Lethal (1) G0193, isoform B (l(1)G0193) in Drosophila melanogaster

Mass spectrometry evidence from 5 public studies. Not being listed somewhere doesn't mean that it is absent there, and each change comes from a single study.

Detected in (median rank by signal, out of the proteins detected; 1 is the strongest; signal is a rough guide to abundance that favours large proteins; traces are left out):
* S2R+ cells; rank 1900 of 4200 (1 study)
* midgut; rank 1700 of 2400 (1 study)
* head; rank 3400 of 5300 (1 study)

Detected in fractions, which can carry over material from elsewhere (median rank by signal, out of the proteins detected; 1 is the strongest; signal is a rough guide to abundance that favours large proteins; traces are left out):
* S2 cells, lipid droplets; rank 410 of 4100 (1 study)

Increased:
* salm knockdown vs wild type — indirect flight muscles of adult Drosophila melanogaster — 2.7-fold (n=2)